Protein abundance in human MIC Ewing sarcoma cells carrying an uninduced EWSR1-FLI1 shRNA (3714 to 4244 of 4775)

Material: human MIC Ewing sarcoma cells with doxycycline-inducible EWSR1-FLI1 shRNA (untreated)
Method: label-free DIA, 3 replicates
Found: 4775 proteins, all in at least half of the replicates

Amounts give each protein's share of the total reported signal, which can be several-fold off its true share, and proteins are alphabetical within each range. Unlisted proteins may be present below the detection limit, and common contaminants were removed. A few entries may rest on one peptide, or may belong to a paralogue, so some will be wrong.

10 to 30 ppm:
AKAP17A (A-kinase anchor protein 17A)
CBL (E3 ubiquitin-protein ligase CBL)
CD276 (CD276 antigen)
CFAP74 (Cilia- and flagella-associated protein 74)
CHEK2 (Serine/threonine-protein kinase Chk2)
DDT (D-dopachrome decarboxylase)
EED (Polycomb protein EED)
GEMIN2 (Gem-associated protein 2)
GOLGA5 (Golgin subfamily A member 5)
IGF1R (Insulin-like growth factor 1 receptor)
KCMF1 (E3 ubiquitin-protein ligase KCMF1)
KHK (Ketohexokinase)
LAMTOR3 (Ragulator complex protein LAMTOR3)
MED15 (Mediator of RNA polymerase II transcription subunit 15)
MRPL18 (Large ribosomal subunit protein uL18m)
MRPL33 (Large ribosomal subunit protein bL33m)
OSBPL3 (Oxysterol-binding protein-related protein 3)
PCGF3 (Polycomb group RING finger protein 3)
PSME3IP1 (PSME3-interacting protein)
RBM6 (RNA-binding protein 6)
SDC2 (Syndecan-2)
SPAG7 (Sperm-associated antigen 7)
TMA7 (Translation machinery-associated protein 7)

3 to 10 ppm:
ABHD11 (sn-1-specific diacylglycerol lipase ABHD11)
ABI2 (Abl interactor 2)
ABRACL (Costars family protein ABRACL)
ACOT1 (Acyl-coenzyme A thioesterase 1)
ACP2 (Lysosomal acid phosphatase)
ACTB (Actin, cytoplasmic 1)
ACYP1 (Acylphosphatase-1)
ADAM9 (Disintegrin and metalloproteinase domain-containing protein 9)
ADO (2-aminoethanethiol dioxygenase)
ADPRH (ADP-ribosylhydrolase ARH1)
AGA (N(4)-(beta-N-acetylglucosaminyl)-L-asparaginase)
AGO1 (Protein argonaute-1)
AGPAT3 (1-acyl-sn-glycerol-3-phosphate acyltransferase gamma)
AHCYL2 (Adenosylhomocysteinase 3)
AKT1 (RAC-alpha serine/threonine-protein kinase)
ALX4 (Homeobox protein aristaless-like 4)
ANTXR2 (Anthrax toxin receptor 2)
AP1S2 (AP-1 complex subunit sigma-2)
ARF3 (ADP-ribosylation factor 3)
ARFIP2 (Arfaptin-2)
ARHGAP25 (Rho GTPase-activating protein 25)
ARHGAP31 (Rho GTPase-activating protein 31)
ARHGEF25 (Rho guanine nucleotide exchange factor 25)
ARL2BP (ADP-ribosylation factor-like protein 2-binding protein)
ARRB1 (Beta-arrestin-1)
ASH1L (Histone-lysine N-methyltransferase ASH1L)
ASL (Argininosuccinate lyase)
ASXL2 (Putative Polycomb group protein ASXL2)
ATF2 (Cyclic AMP-dependent transcription factor ATF-2)
ATG7 (Ubiquitin-like modifier-activating enzyme ATG7)
ATL1 (Atlastin-1)
ATP2B3 (Plasma membrane calcium-transporting ATPase 3)
ATP5F1D (ATP synthase F(1) complex subunit delta, mitochondrial)
AURKB (Aurora kinase B)
AVL9 (Late secretory pathway protein AVL9 homolog)
AZGP1 (Zinc-alpha-2-glycoprotein)
B3GAT3 (Galactosylgalactosylxylosylprotein 3-beta-glucuronosyltransferase 3)
B3GLCT (Beta-1,3-glucosyltransferase)
BCL7B (B-cell CLL/lymphoma 7 protein family member B)
BCL7C (B-cell CLL/lymphoma 7 protein family member C)
BCR (Breakpoint cluster region protein)
BET1 (BET1 homolog)
BICD2 (Protein bicaudal D homolog 2)
BRD8 (Bromodomain-containing protein 8)
BTK (Tyrosine-protein kinase BTK)
C11orf68 (UPF0696 protein C11orf68)
C2orf49 (Ashwin)
C5orf24 (UPF0461 protein C5orf24)
CALCOCO1 (Calcium-binding and coiled-coil domain-containing protein 1)
CAMK1 (Calcium/calmodulin-dependent protein kinase type 1)
CAMK1D (Calcium/calmodulin-dependent protein kinase type 1D)
CASP8 (Caspase-8)
CBX2 (Chromobox protein homolog 2)
CBX4 (E3 SUMO-protein ligase CBX4)
CC2D1A (Coiled-coil and C2 domain-containing protein 1A)
CCDC136 (Coiled-coil domain-containing protein 136)
CCDC137 (Coiled-coil domain-containing protein 137)
CCDC158 (Coiled-coil domain-containing protein 158)
CCDC50 (Coiled-coil domain-containing protein 50)
CCDC80 (Coiled-coil domain-containing protein 80)
CCDC85C (Coiled-coil domain-containing protein 85C)
CCDC97 (Coiled-coil domain-containing protein 97)
CCNA2 (Cyclin-A2)
CCNT1 (Cyclin-T1)
CD101 (Immunoglobulin superfamily member 2)
CD320 (CD320 antigen)
CD40 (Tumor necrosis factor receptor superfamily member 5)
CD47 (Leukocyte surface antigen CD47)
CD63 (CD63 antigen)
CDC42EP1 (Cdc42 effector protein 1)
CDH11 (Cadherin-11)
CDK13 (Cyclin-dependent kinase 13)
CDK19 (Cyclin-dependent kinase 19)
CDKN2A (Cyclin-dependent kinase inhibitor 2A)
CENPU (Centromere protein U)
CETN2 (Centrin-2)
CFAP298 (Cilia- and flagella-associated protein 298)
CHCHD2 (Coiled-coil-helix-coiled-coil-helix domain-containing protein 2)
CHMP1A (Charged multivesicular body protein 1a)
CHTF18 (Chromosome transmission fidelity protein 18 homolog)
CHUK (Inhibitor of nuclear factor kappa-B kinase subunit alpha)
CIAO2B (Cytosolic iron-sulfur assembly component 2B)
CLCN3 (H(+)/Cl(-) exchange transporter 3)
CLN6 (Ceroid-lipofuscinosis neuronal protein 6)
CLP1 (Polyribonucleotide 5'-hydroxyl-kinase Clp1)
CLU (Clusterin)
COG8 (Conserved oligomeric Golgi complex subunit 8)
COMMD2 (COMM domain-containing protein 2)
COMMD4 (COMM domain-containing protein 4)
COPS7A (COP9 signalosome complex subunit 7a)
COX20 (Cytochrome c oxidase assembly protein COX20, mitochondrial)
CPD (Carboxypeptidase D)
CRAT (Carnitine O-acetyltransferase)
CRIPT (Cysteine-rich PDZ-binding protein)
CSNK1A1 (Casein kinase I isoform alpha)
CSNK1D (Casein kinase I isoform delta)
CTNNA2 (Catenin alpha-2)
CUSTOS (Protein CUSTOS)
CWF19L2 (CWF19-like protein 2)
CYB5R1 (NADH-cytochrome b5 reductase 1)
DAG1 (Dystroglycan 1)
DCP1B (mRNA-decapping enzyme 1B)
DCTD (Deoxycytidylate deaminase)
DCTN5 (Dynactin subunit 5)
DCUN1D5 (DCN1-like protein 5)
DDAH1 (N(G),N(G)-dimethylarginine dimethylaminohydrolase 1)
DDX31 (ATP-dependent DNA helicase DDX31)
DDX51 (ATP-dependent RNA helicase DDX51)
DDX55 (ATP-dependent RNA helicase DDX55)
DEGS1 (Sphingolipid delta(4)-desaturase DES1)
DGKB (Diacylglycerol kinase beta)
DHRS1 (Dehydrogenase/reductase SDR family member 1)
DHX33 (ATP-dependent RNA helicase DHX33)
DIP2B (Disco-interacting protein 2 homolog B)
DPM3 (Dolichol-phosphate mannosyltransferase subunit 3)
DSG2 (Desmoglein-2)
DUSP3 (Dual specificity protein phosphatase 3)
DYNLL2 (Dynein light chain 2, cytoplasmic)
DYNLRB1 (Dynein light chain roadblock-type 1)
EBF3 (Transcription factor COE3)
ECT2 (Protein ECT2)
EFHD1 (EF-hand domain-containing protein D1)
EGFR (Epidermal growth factor receptor)
EHD3 (EH domain-containing protein 3)
EHMT1 (Histone-lysine N-methyltransferase EHMT1)
EIF1AX (Eukaryotic translation initiation factor 1A, X-chromosomal)
EIPR1 (EARP and GARP complex-interacting protein 1)
ELMOD2 (ELMO domain-containing protein 2)
EMC10 (ER membrane protein complex subunit 10)
EMC7 (Endoplasmic reticulum membrane protein complex subunit 7)
EMC8 (ER membrane protein complex subunit 8)
EPHA4 (Ephrin type-A receptor 4)
ERC2 (ERC protein 2)
ERCC2 (General transcription and DNA repair factor IIH helicase subunit XPD)
ERGIC2 (Endoplasmic reticulum-Golgi intermediate compartment protein 2)
ESCO2 (N-acetyltransferase ESCO2)
ETNK1 (Ethanolamine kinase 1)
EXOG (Nuclease EXOG, mitochondrial)
FAM114A2 (Protein FAM114A2)
FAM169A (Soluble lamin-associated protein of 75 kDa)
FASTKD2 (FAST kinase domain-containing protein 2, mitochondrial)
FAT1 (Protocadherin Fat 1)
FBXL18 (F-box/LRR-repeat protein 18)
FBXO3 (F-box only protein 3)
FBXO44 (F-box only protein 44)
FBXO7 (F-box only protein 7)
FBXW2 (F-box/WD repeat-containing protein 2)
FGD1 (FYVE, RhoGEF and PH domain-containing protein 1)
FHL5 (Four and a half LIM domains protein 5)
FKBP7 (Peptidyl-prolyl cis-trans isomerase FKBP7)
FKBP9 (Peptidyl-prolyl cis-trans isomerase FKBP9)
FRMPD3 (FERM and PDZ domain-containing protein 3)
FSAF1 (40S small subunit processome assembly factor 1)
FUNDC2 (FUN14 domain-containing protein 2)
GALNT3 (Polypeptide N-acetylgalactosaminyltransferase 3)
GATD1 (Glutamine amidotransferase-like class 1 domain-containing protein 1)
GEMIN8 (Gem-associated protein 8)
GGPS1 (Geranylgeranyl pyrophosphate synthase)
GLB1L2 (Beta-galactosidase-1-like protein 2)
GLTP (Glycolipid transfer protein)
GMIP (GEM-interacting protein)
GNB1L (Guanine nucleotide-binding protein subunit beta-like protein 1)
GOLGA7 (Golgin subfamily A member 7)
GPAT3 (Glycerol-3-phosphate acyltransferase 3)
GPAT4 (Glycerol-3-phosphate acyltransferase 4)
GPATCH11 (G patch domain-containing protein 11)
GPN1 (GPN-loop GTPase 1)
GPN3 (GPN-loop GTPase 3)
GSTM1 (Glutathione S-transferase Mu 1)
GSTZ1 (Maleylacetoacetate isomerase)
GTF2IRD1 (General transcription factor II-I repeat domain-containing protein 1)
GTPBP3 (5-taurinomethyluridine-[tRNA] synthase subunit GTPB3, mitochondrial)
HAUS6 (HAUS augmin-like complex subunit 6)
HAX1 (HCLS1-associated protein X-1)
HDAC3 (Histone deacetylase 3)
HDAC7 (Histone deacetylase 7)
HDDC2 (5'-deoxynucleotidase HDDC2)
HECW2 (E3 ubiquitin-protein ligase HECW2)
HERC2 (E3 ubiquitin-protein ligase HERC2)
HEXIM2 (Protein HEXIM2)
HMBS (Porphobilinogen deaminase)
HMGN4 (High mobility group nucleosome-binding domain-containing protein 4)
HMGXB3 (HMG domain-containing protein 3)
HPCAL1 (Hippocalcin-like protein 1)
HS1BP3 (HCLS1-binding protein 3)
HS2ST1 (Heparan sulfate 2-O-sulfotransferase 1)
HS6ST2 (Heparan-sulfate 6-O-sulfotransferase 2)
IFIT5 (Interferon-induced protein with tetratricopeptide repeats 5)
IL1RL1 (Interleukin-1 receptor-like 1)
IMPA2 (Inositol monophosphatase 2)
INPP5B (Type II inositol 1,4,5-trisphosphate 5-phosphatase)
ITGA4 (Integrin alpha-4)
ITGA5 (Integrin alpha-5)
KAT2B (Histone acetyltransferase KAT2B)
KDM6A (Lysine-specific demethylase 6A)
KEAP1 (Kelch-like ECH-associated protein 1)
KIF13A (Kinesin-like protein KIF13A)
KIT (Mast/stem cell growth factor receptor Kit)
KLC4 (Kinesin light chain 4)
KMT2B (Histone-lysine N-methyltransferase 2B)
KNOP1 (Lysine-rich nucleolar protein 1)
KNTC1 (Kinetochore-associated protein 1)
KRI1 (Protein KRI1 homolog)
KRTCAP2 (Dolichyl-diphosphooligosaccharide--protein glycosyltransferase subunit KCP2)
KTI12 (Protein KTI12 homolog)
LAMTOR4 (Ragulator complex protein LAMTOR4)
LEO1 (RNA polymerase-associated protein LEO1)
LMF2 (Lipase maturation factor 2)
LRRC57 (Leucine-rich repeat-containing protein 57)
LRSAM1 (E3 ubiquitin-protein ligase LRSAM1)
LSM6 (U6 snRNA-associated Sm-like protein LSm6)
LSM8 (U6 snRNA-associated Sm-like protein LSm8)
LSR (Lipolysis-stimulated lipoprotein receptor)
LYRM4 (LYR motif-containing protein 4)
LYST (Lysosomal-trafficking regulator)
MAB21L4 (Protein mab-21-like 4)
MAEA (E3 ubiquitin-protein transferase MAEA)
MAIP1 (m-AAA protease-interacting protein 1, mitochondrial)
MANBA (Beta-mannosidase)
MAP4K2 (Mitogen-activated protein kinase kinase kinase kinase 2)
MAPK6 (Mitogen-activated protein kinase 6)
MAPRE3 (Microtubule-associated protein RP/EB family member 3)
MARF1 (Meiosis regulator and mRNA stability factor 1)
MARK3 (MAP/microtubule affinity-regulating kinase 3)
MAST2 (Microtubule-associated serine/threonine-protein kinase 2)
MCRS1 (Microspherule protein 1)
MEAK7 (MTOR-associated protein MEAK7)
MED12 (Mediator of RNA polymerase II transcription subunit 12)
MED30 (Mediator of RNA polymerase II transcription subunit 30)
METTL14 (N(6)-adenosine-methyltransferase non-catalytic subunit METTL14)
MIX23 (Protein MIX23)
MKLN1 (Muskelin)
MMP14 (Matrix metalloproteinase-14)
MOB3A (MOB kinase activator 3A)
MOCS3 (Adenylyltransferase and sulfurtransferase MOCS3)
MRGBP (MRG/MORF4L-binding protein)
MRPL30 (Large ribosomal subunit protein uL30m)
MRPL34 (Large ribosomal subunit protein bL34m)
MRPL35 (Large ribosomal subunit protein bL35m)
MRPL53 (Large ribosomal subunit protein mL53)
MRPS24 (Small ribosomal subunit protein uS3m)
MT-ATP6 (ATP synthase F(0) complex subunit a)
MT-ND3 (NADH-ubiquinone oxidoreductase chain 3)
MT-ND4 (NADH-ubiquinone oxidoreductase chain 4)
MTM1 (Myotubularin)
MTMR2 (Phosphatidylinositol-3,5-bisphosphate 3-phosphatase MTMR2)
MVK (Mevalonate kinase)
NAAA (N-acylethanolamine-hydrolyzing acid amidase)
NCAPH2 (Condensin-2 complex subunit H2)
NCBP2AS2 (Protein NCBP2AS2)
NCKIPSD (NCK-interacting protein with SH3 domain)
NDRG1 (Protein NDRG1)
NDUFA5 (NADH dehydrogenase [ubiquinone] 1 alpha subcomplex subunit 5)
NDUFA6 (NADH dehydrogenase [ubiquinone] 1 alpha subcomplex subunit 6)
NDUFA7 (NADH dehydrogenase [ubiquinone] 1 alpha subcomplex subunit 7)
NDUFA8 (NADH dehydrogenase [ubiquinone] 1 alpha subcomplex subunit 8)
NDUFB9 (NADH dehydrogenase [ubiquinone] 1 beta subcomplex subunit 9)
NENF (Neudesin)
NFATC2IP (NFATC2-interacting protein)
NFKB2 (Nuclear factor NF-kappa-B p100 subunit)
NFKBIB (NF-kappa-B inhibitor beta)
NFS1 (Cysteine desulfurase)
NFU1 (NFU1 iron-sulfur cluster scaffold homolog, mitochondrial)
NFYB (Nuclear transcription factor Y subunit beta)
NHSL3 (NHS-like protein 3)
NOM1 (Nucleolar MIF4G domain-containing protein 1)
NPC1 (NPC intracellular cholesterol transporter 1)
NR2C2 (Nuclear receptor subfamily 2 group C member 2)
NRAS (GTPase NRas)
NRM (Nurim)
NSD3 (Histone-lysine N-methyltransferase NSD3)
NSUN4 (5-cytosine rRNA methyltransferase NSUN4)
NUBP1 (Cytosolic Fe-S cluster assembly factor NUBP1)
NUDT16L1 (Tudor-interacting repair regulator protein)
NUDT9 (ADP-ribose pyrophosphatase, mitochondrial)
ODF2 (Outer dense fiber protein 2)
OSBPL11 (Oxysterol-binding protein-related protein 11)
OTULIN (Ubiquitin thioesterase otulin)
OVCA2 (Esterase OVCA2)
P3H2 (Prolyl 3-hydroxylase 2)
PAAF1 (Proteasomal ATPase-associated factor 1)
PALS1 (Protein PALS1)
PAPSS2 (Bifunctional 3'-phosphoadenosine 5'-phosphosulfate synthase 2)
PARD3B (Partitioning defective 3 homolog B)
PARD6B (Partitioning defective 6 homolog beta)
PAWR (PRKC apoptosis WT1 regulator protein)
PAXIP1 (PAX-interacting protein 1)
PBX1 (Pre-B-cell leukemia transcription factor 1)
PCDHA13 (Protocadherin alpha-13)
PCF11 (Pre-mRNA cleavage complex 2 protein Pcf11)
PCK2 (Phosphoenolpyruvate carboxykinase [GTP], mitochondrial)
PCOLCE2 (Procollagen C-endopeptidase enhancer 2)
PDCD2 (Programmed cell death protein 2)
PDCD2L (Programmed cell death protein 2-like)
PDCL (Phosducin-like protein)
PDK3 ([Pyruvate dehydrogenase (acetyl-transferring)] kinase isozyme 3, mitochondrial)
PDP1 ([Pyruvate dehydrogenase [acetyl-transferring]]-phosphatase 1, mitochondrial)
PEA15 (Astrocytic phosphoprotein PEA-15)
PEX10 (Peroxisome biogenesis factor 10)
PFDN6 (Prefoldin subunit 6)
PHAX (Phosphorylated adapter RNA export protein)
PHC1 (Polyhomeotic-like protein 1)
PHC3 (Polyhomeotic-like protein 3)
PHF12 (PHD finger protein 12)
PHF2 (Lysine-specific demethylase PHF2)
PHLDB1 (Pleckstrin homology-like domain family B member 1)
PHPT1 (14 kDa phosphohistidine phosphatase)
PIGR (Polymeric immunoglobulin receptor)
PIK3C3 (Phosphatidylinositol 3-kinase catalytic subunit type 3)
PIP4K2A (Phosphatidylinositol 5-phosphate 4-kinase type-2 alpha)
PIP4P1 (Type 1 phosphatidylinositol 4,5-bisphosphate 4-phosphatase)
PIP4P2 (Type 2 phosphatidylinositol 4,5-bisphosphate 4-phosphatase)
PITPNM1 (Membrane-associated phosphatidylinositol transfer protein 1)
PLGRKT (Plasminogen receptor (KT))
PLOD2 (Procollagen-lysine,2-oxoglutarate 5-dioxygenase 2)
PLXNA1 (Plexin-A1)
PLXNA2 (Plexin-A2)
PNPO (Pyridoxine-5'-phosphate oxidase)
POGLUT1 (Protein O-glucosyltransferase 1)
POGLUT2 (Protein O-glucosyltransferase 2)
POLG2 (DNA polymerase subunit gamma-2)
POLR2F (DNA-directed RNA polymerases I, II, and III subunit RPABC2)
POLR3E (DNA-directed RNA polymerase III subunit RPC5)
POLR3F (DNA-directed RNA polymerase III subunit RPC6)
POP4 (Ribonuclease P protein subunit p29)
PPP3CB (Serine/threonine-protein phosphatase 2B catalytic subunit beta isoform)
PPP6R2 (Serine/threonine-protein phosphatase 6 regulatory subunit 2)
PRCC (Proline-rich protein PRCC)
PRKACG (cAMP-dependent protein kinase catalytic subunit gamma)
PRKAR1B (cAMP-dependent protein kinase type I-beta regulatory subunit)
PRMT3 (Protein arginine N-methyltransferase 3)
PROS1 (Vitamin K-dependent protein S)
PRPF38B (Pre-mRNA-splicing factor 38B)
PRRC2B (Protein PRRC2B)
PRSS8 (Prostasin)
PTDSS2 (Phosphatidylserine synthase 2)
PTPN7 (Tyrosine-protein phosphatase non-receptor type 7)
PTPN9 (Tyrosine-protein phosphatase non-receptor type 9)
PTPRE (Receptor-type tyrosine-protein phosphatase epsilon)
PTPRS (Receptor-type tyrosine-protein phosphatase S)
PTRHD1 (Putative peptidyl-tRNA hydrolase PTRHD1)
PXN (Paxillin)
QSOX2 (Sulfhydryl oxidase 2)
RAB3A (Ras-related protein Rab-3A)
RAB6B (Ras-related protein Rab-6B)
RAC2 (Ras-related C3 botulinum toxin substrate 2)
RALB (Ras-related protein Ral-B)
RANBP6 (Ran-binding protein 6)
RAP1B (Ras-related protein Rap-1b)
RAP2C (Ras-related protein Rap-2c)
RBBP8 (DNA endonuclease RBBP8)
RBFOX2 (RNA binding protein fox-1 homolog 2)
RBM20 (RNA-binding protein 20)
RBMX2 (RNA-binding motif protein, X-linked 2)
RBX1 (E3 ubiquitin-protein ligase RBX1)
REEP4 (Receptor expression-enhancing protein 4)
REEP6 (Receptor expression-enhancing protein 6)
REL (Proto-oncogene c-Rel)
RETSAT (All-trans-retinol 13,14-reductase)
RFT1 (Man(5)GlcNAc(2)-PP-dolichol translocation protein RFT1)
RGS3 (Regulator of G-protein signaling 3)
RHOBTB3 (Rho-related BTB domain-containing protein 3)
RIMOC1 (RAB7A-interacting MON1-CCZ1 complex subunit 1)
RIOX1 (Ribosomal oxygenase 1)
RMND1 (Required for meiotic nuclear division protein 1 homolog)
RMND5A (E3 ubiquitin-protein transferase RMND5A)
RPF1 (Ribosome production factor 1)
RPL36A (Large ribosomal subunit protein eL42)
RPP40 (Ribonuclease P protein subunit p40)
RPS21 (Small ribosomal subunit protein eS21)
RSBN1 (Lysine-specific demethylase 9)
RWDD1 (RWD domain-containing protein 1)
SAAL1 (Protein SAAL1)
SAMD4B (Protein Smaug homolog 2)
SAMHD1 (Deoxynucleoside triphosphate triphosphohydrolase SAMHD1)
SAP30 (Histone deacetylase complex subunit SAP30)
SCAF1 (Splicing factor, arginine/serine-rich 19)
SDHC (Succinate dehydrogenase cytochrome b560 subunit, mitochondrial)
SELENOH (Selenoprotein H)
SEPTIN4 (Septin-4)
SETD1A (Histone-lysine N-methyltransferase SETD1A)
SFT2D3 (Vesicle transport protein SFT2C)
SGPL1 (Sphingosine-1-phosphate lyase 1)
SH3BGRL (Adapter SH3BGRL)
SIPA1L1 (Signal-induced proliferation-associated 1-like protein 1)
SLC12A7 (Solute carrier family 12 member 7)
SLC12A9 (Solute carrier family 12 member 9)
SLC1A5 (Neutral amino acid transporter B(0))
SLC29A1 (Equilibrative nucleoside transporter 1)
SLC30A7 (Zinc transporter 7)
SLC35F6 (Solute carrier family 35 member F6)
SLC38A2 (Sodium-coupled neutral amino acid symporter 2)
SLC39A14 (Metal cation symporter ZIP14)
SLC39A7 (Zinc transporter SLC39A7)
SLC4A1 (Band 3 anion transport protein)
SLC7A6 (Y+L amino acid transporter 2)
SMAD3 (Mothers against decapentaplegic homolog 3)
SMAP1 (Stromal membrane-associated protein 1)
SMG5 (Nonsense-mediated mRNA decay factor SMG5)
SMG8 (Nonsense-mediated mRNA decay factor SMG8)
SNAP23 (Synaptosomal-associated protein 23)
SNAP29 (Synaptosomal-associated protein 29)
SNAPIN (SNARE-associated protein Snapin)
SNF8 (Vacuolar-sorting protein SNF8)
SNUPN (Snurportin-1)
SNX4 (Sorting nexin-4)
SORBS3 (Vinexin)
SOWAHC (Ankyrin repeat domain-containing protein SOWAHC)
SPAST (Spastin)
SQLE (Squalene monooxygenase)
SRFBP1 (Serum response factor-binding protein 1)
STEAP1 (STEAP1 protein)
STIM1 (Stromal interaction molecule 1)
STK25 (Serine/threonine-protein kinase 25)
STX10 (Syntaxin-10)
STX18 (Syntaxin-18)
STX5 (Syntaxin-5)
SUCO (SUN domain-containing ossification factor)
SUDS3 (Sin3 histone deacetylase corepressor complex component SDS3)
SUPT4H1 (Transcription elongation factor SPT4)
TACC2 (Transforming acidic coiled-coil-containing protein 2)
TAF4 (Transcription initiation factor TFIID subunit 4)
TAX1BP3 (Tax1-binding protein 3)
TBC1D10B (TBC1 domain family member 10B)
TBC1D13 (TBC1 domain family member 13)
TBC1D2B (TBC1 domain family member 2B)
TCEA3 (Transcription elongation factor A protein 3)
TCEAL4 (Transcription elongation factor A protein-like 4)
TERF2 (Telomeric repeat-binding factor 2)
TEX9 (Testis-expressed protein 9)
TGS1 (Trimethylguanosine synthase)
THADA (tRNA (32-2'-O)-methyltransferase regulator THADA)
TIMM22 (Mitochondrial import inner membrane translocase subunit Tim22)
TIMP3 (Metalloproteinase inhibitor 3)
TIPIN (TIMELESS-interacting protein)
TJAP1 (Tight junction-associated protein 1)
TMED1 (Transmembrane emp24 domain-containing protein 1)
TMED8 (Protein TMED8)
TMEM106B (Transmembrane protein 106B)
TMEM126A (Transmembrane protein 126A)
TMEM128 (Transmembrane protein 128)
TMEM167A (Protein kish-A)
TMEM168 (Transmembrane protein 168)
TMEM214 (Transmembrane protein 214)
TMEM41B (Transmembrane protein 41B)
TMEM68 (DGAT1/2-independent enzyme synthesizing storage lipids)
TMT1B (Thiol S-methyltransferase TMT1B)
TOLLIP (Toll-interacting protein)
TOM1 (Target of Myb1 membrane trafficking protein)
TOPAZ1 (Protein TOPAZ1)
TOR1A (Torsin-1A)
TOR1AIP2 (Torsin-1A-interacting protein 2)
TOX2 (TOX high mobility group box family member 2)
TOX4 (TOX high mobility group box family member 4)
TPM2 (Tropomyosin beta chain)
TRABD (TraB domain-containing protein)
TRAFD1 (TRAF-type zinc finger domain-containing protein 1)
TRAPPC2L (Trafficking protein particle complex subunit 2-like protein)
TRAPPC5 (Trafficking protein particle complex subunit 5)
TRAPPC8 (Trafficking protein particle complex subunit 8)
TRIM26 (Tripartite motif-containing protein 26)
TRMT11 (tRNA (guanine(10)-N(2))-methyltransferase TRMT11)
TRUB1 (Pseudouridylate synthase TRUB1)
TSEN34 (tRNA-splicing endonuclease subunit Sen34)
TSPAN5 (Tetraspanin-5)
TTC21B (Tetratricopeptide repeat protein 21B)
TTF2 (Transcription termination factor 2)
TTI2 (TELO2-interacting protein 2)
TTYH3 (Protein tweety homolog 3)
TUBG1 (Tubulin gamma-1 chain)
TUSC3 (Dolichyl-diphosphooligosaccharide--protein glycosyltransferase subunit TUSC3)
TXNDC17 (Thioredoxin domain-containing protein 17)
UBAC1 (Ubiquitin-associated domain-containing protein 1)
UBE2A (Ubiquitin-conjugating enzyme E2 A)
UBE2Q1 (Ubiquitin-conjugating enzyme E2 Q1)
UBL7 (Ubiquitin-like protein 7)
UCHL3 (Ubiquitin carboxyl-terminal hydrolase isozyme L3)
UNC119 (Protein unc-119 homolog A)
UNK (RING finger protein unkempt homolog)
UQCC1 (Ubiquinol-cytochrome c reductase complex assembly factor 1)
VAMP4 (Vesicle-associated membrane protein 4)
VPS35L (VPS35 endosomal protein-sorting factor-like)
VPS37A (Vacuolar protein sorting-associated protein 37A)
WDR37 (WD repeat-containing protein 37)
WDR41 (WD repeat-containing protein 41)
WDR47 (WD repeat-containing protein 47)
WDR54 (WD repeat-containing protein 54)
WDR89 (WD repeat-containing protein 89)
WFS1 (Wolframin)
WIPI2 (WD repeat domain phosphoinositide-interacting protein 2)
WIZ (Protein Wiz)
WRN (Bifunctional 3'-5' exonuclease/ATP-dependent helicase WRN)
WWOX (WW domain-containing oxidoreductase)
XPO6 (Exportin-6)
YEATS2 (YEATS domain-containing protein 2)
YEATS4 (YEATS domain-containing protein 4)
YIF1B (Protein YIF1B)
YTHDF1 (YTH domain-containing family protein 1)
ZCRB1 (Zinc finger CCHC-type and RNA-binding motif-containing protein 1)
ZFYVE1 (Zinc finger FYVE domain-containing protein 1)
ZNF106 (Zinc finger protein 106)
ZNF281 (Zinc finger protein 281)
ZNF384 (Zinc finger protein 384)
ZNF581 (Zinc finger protein 581)
ZNF609 (Zinc finger protein 609)
ZNF622 (Cytoplasmic 60S subunit biogenesis factor ZNF622)
ZNF706 (Zinc finger protein 706)
ZWILCH (Protein zwilch homolog)